== Vacuolar protein sorting-associated protein 18 homolog (vps18), Danio rerio ==

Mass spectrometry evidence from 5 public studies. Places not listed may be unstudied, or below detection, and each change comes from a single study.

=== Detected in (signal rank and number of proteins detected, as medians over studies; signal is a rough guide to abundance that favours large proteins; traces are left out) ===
- retina | #740 of 1300 (1 study)
- embryo | #1400 of 3800 (1 study)
- atrium | #3300 of 5300 (1 study)
- larval trunk | #4200 of 6800 (1 study)

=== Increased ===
- zebrafish PAC2 embryonic cell line cultured cells | day 28 (late stationary phase) vs day 4 (early exponential phase) | 2.1× (n=3)
- zebrafish PAC2 embryonic cell line cultured cells | day 18 (early stationary phase) vs day 7 (mid-exponential phase) | 1.6× (n=3)